MRS1 Mitochondrial RNA-splicing protein MRS1 in Saccharomyces cerevisiae

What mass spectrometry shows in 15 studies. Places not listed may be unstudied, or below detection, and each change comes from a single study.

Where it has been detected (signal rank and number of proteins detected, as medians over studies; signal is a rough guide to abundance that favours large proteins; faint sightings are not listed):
- cultured cells	rank 2200 of 4300 (10 studies, middle half 2000 to 2600)

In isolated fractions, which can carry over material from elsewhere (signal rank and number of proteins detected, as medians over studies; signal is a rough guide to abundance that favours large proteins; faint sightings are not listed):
- cultured cells, mitochondria	rank 550 of 2000 (2 studies, 300 to 800)

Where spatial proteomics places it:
- mitochondrion	yeast cells

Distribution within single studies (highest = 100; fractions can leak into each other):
- fractions of cultured cells: 3,000 g pellet 100, 1,000 g pellet 76, 6,000 g pellet 26

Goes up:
- rpn4 deletion vs wild type, both untreated [wild-type Saccharomyces cerevisiae cells grown in SCD medium]: 1.7x (n=4)
- oleate vs glucose as carbon source [whole cells of Saccharomyces cerevisiae strain BY4741]: 1.7x (n=4)

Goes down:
- spe1 deletion vs wild type, both under 6 h nitrogen starvation [Saccharomyces cerevisiae BY4741 yeast cells]: 2.5x (n=4)